**Folate species in human K562 cells after two days in low-folate medium**

Human K562 erythroleukemia cells were grown for two days in medium with 100 nM folic acid. They were compared with cells kept in 2,000 nM folic acid, and all cultures were harvested on the same day. Cells reduce folic acid to tetrahydrofolate, which then carries one-carbon units as methylene, formyl and methyl derivatives. Polyglutamate tails were removed before measurement, so each value pools all chain lengths.

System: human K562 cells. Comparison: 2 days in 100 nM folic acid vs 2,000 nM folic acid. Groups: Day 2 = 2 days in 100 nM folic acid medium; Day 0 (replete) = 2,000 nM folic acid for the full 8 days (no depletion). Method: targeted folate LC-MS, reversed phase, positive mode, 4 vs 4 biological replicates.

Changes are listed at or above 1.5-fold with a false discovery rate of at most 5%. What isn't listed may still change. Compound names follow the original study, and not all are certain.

Of 6 compounds tested, none was higher and 5 lower in “Day 2” than in “Day 0 (replete)”.

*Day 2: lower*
Folic acid: 6.8×, 4/4 agree; 5-Methyltetrahydrofolate: 4.1×, 4/4 agree; 5,10-Methylenetetrahydrofolate: 2.9×, 4/4 agree; Tetrahydrofolate: 2.2×, 4/4 agree; 10-Formyltetrahydrofolate: 1.7×, 4/4 agree.

Nearly every reduced folate form fell along with folic acid, pointing to a shrinking intracellular folate pool and not just loss of the supplied vitamin. 5-Methyltetrahydrofolate, the main circulating form, dropped about fourfold, more than the one-carbon carriers used in nucleotide synthesis.